# REXO2, RNA exonuclease 2, Equus caballus [A0A3Q2KXP6]

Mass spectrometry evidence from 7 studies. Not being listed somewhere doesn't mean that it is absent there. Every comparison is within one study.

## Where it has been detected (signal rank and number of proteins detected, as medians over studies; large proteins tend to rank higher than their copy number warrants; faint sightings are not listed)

myofibroblasts  no. 680 of 3200 (1 study)
superficial digital flexor tendon  no. 1600 of 4600 (1 study)
endometrium  no. 1100 of 2000 (1 study)
right ventricle  no. 1800 of 4600 (1 study)
right atrium  no. 1700 of 3900 (2 studies, 1200 to 2100)
common digital extensor tendon  no. 1700 of 3800 (1 study)
articular cartilage  no. 1500 of 3000 (1 study)
deep digital flexor tendon  no. 1800 of 3900 (1 study)
left ventricle  no. 1900 of 4500 (1 study)
left atrium  no. 1800 of 3100 (3 studies, 1400 to 2000)